== Rbp2 (Eukaryotic translation initiation factor 4H1, isoform C), Drosophila melanogaster ==

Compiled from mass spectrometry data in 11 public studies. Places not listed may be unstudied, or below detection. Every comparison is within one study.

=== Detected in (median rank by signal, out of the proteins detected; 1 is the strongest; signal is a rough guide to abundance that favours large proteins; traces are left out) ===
S2R+ cells — rank 310 of 4200 (1 study)
S2 cells — rank 400 of 1400 (1 study)
S2 cells (Drosophila melanogaster with Cricket paralysis virus) — rank 430 of 1400 (1 study)
head — rank 920 of 5300 (1 study)
whole body — rank 890 of 3100 (1 study)
male accessory gland — rank 660 of 1500 (1 study)
testis — rank 1300 of 5700 (1 study)
embryo — rank 850 of 1600 (1 study)
midgut — rank 1100 of 2400 (1 study)

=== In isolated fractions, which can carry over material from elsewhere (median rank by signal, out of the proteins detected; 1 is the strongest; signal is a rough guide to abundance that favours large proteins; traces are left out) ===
L2-4 cells, final pellet — rank 330 of 3300 (1 study)
S2 cells, lipid droplets — rank 390 of 4100 (1 study)
L2-4 cells, chromatin — rank 450 of 3400 (1 study)
embryo, nucleus — rank 500 of 3600 (1 study)
L2-4 cells, membranes — rank 730 of 3900 (1 study)
L2-4 cells, cytoplasm — rank 710 of 3300 (1 study)
L2-4 cells, soluble nuclear extract — rank 980 of 3800 (1 study)